== Arabidopsis thaliana AHP1 Histidine-containing phosphotransfer protein 1 [Q9ZNV9] ==

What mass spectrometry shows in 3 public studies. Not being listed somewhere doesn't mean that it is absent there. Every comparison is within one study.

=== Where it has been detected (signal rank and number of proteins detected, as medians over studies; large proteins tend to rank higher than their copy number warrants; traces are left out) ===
seedling: no. 3100 of 5100 (2 studies, 2500 to 3700)

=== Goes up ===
nitrogen starvation vs control with nitrogen, in Arabidopsis thaliana Col-0 plants: 2.9x (n=4)
nitrogen starvation vs control with nitrogen, in atg5 knockout, in Arabidopsis thaliana plants: 2.5x (n=4)
nitrogen starvation vs control with nitrogen, in atg7 knockout, in Arabidopsis thaliana plants: 1.8x (n=4)